## FTL, Ferritin light chain, Equus caballus

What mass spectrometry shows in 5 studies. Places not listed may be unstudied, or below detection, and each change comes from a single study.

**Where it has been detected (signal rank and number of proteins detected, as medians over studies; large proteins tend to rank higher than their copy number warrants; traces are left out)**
- myofibroblasts	#370 of 3200 (1 study)
- articular cartilage	#630 of 3000 (1 study)
- superficial digital flexor tendon	#820 of 4600 (1 study)
- deep digital flexor tendon	#770 of 3900 (1 study)
- common digital extensor tendon	#1100 of 3800 (1 study)
- left ventricle	#1300 of 2700 (1 study)
- left atrium	#1700 of 2800 (2 studies, 1400 to 2000)
- right atrium	#1800 of 3000 (1 study)

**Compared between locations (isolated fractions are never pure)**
- deep digital flexor tendon vs common digital extensor tendon — Equus caballus — 1.5× higher (n=19)
- superficial digital flexor tendon vs common digital extensor tendon — Equus caballus — 1.5× higher (n=19)